**OsJ_06256 lactoylglutathione lyase, Oryza sativa**

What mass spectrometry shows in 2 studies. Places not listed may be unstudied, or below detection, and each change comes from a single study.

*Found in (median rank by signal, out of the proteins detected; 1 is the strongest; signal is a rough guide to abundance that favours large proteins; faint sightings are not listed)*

• leaf — #1000 of 7700 (2 studies, 270 to 1800)
• seed — #2700 of 6000 (1 study)

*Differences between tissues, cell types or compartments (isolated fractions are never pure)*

• seed vs leaf — Oryza sativa — 1.8-fold lower (n=3)